Title: nrdJa, Vitamin B12-dependent ribonucleotide reductase, Pseudomonas aeruginosa

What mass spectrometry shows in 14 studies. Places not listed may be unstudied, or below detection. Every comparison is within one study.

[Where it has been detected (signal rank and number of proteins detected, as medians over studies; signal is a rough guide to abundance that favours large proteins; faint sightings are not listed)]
- cultured cells (Pseudomonas aeruginosa with Pseudomonas phage WCHPA-P1); rank 180 of 3400 (1 study)
- cultured cells; rank 770 of 2800 (10 studies, middle half 420 to 900)
- cultured cells (Pseudomonas aeruginosa with Pseudomonas phage phiKZ); rank 1000 of 3000 (2 studies, 850 to 1200)
- intracellular in epithelial cells (Pseudomonas aeruginosa with Homo sapiens); rank 1700 of 4200 (1 study)

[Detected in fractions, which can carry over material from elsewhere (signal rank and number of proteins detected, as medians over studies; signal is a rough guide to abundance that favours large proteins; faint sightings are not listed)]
- cultured cells, extracellular vesicles; rank 150 of 1800 (1 study)
- cultured cells, cell surface; rank 280 of 930 (1 study)

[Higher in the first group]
- hydrogen peroxide (2 h) vs untreated 2 h control, in Pseudomonas aeruginosa clinical isolate LESB58 grown in cation-adjusted Mueller-Hinton broth: 1.8× (n=4)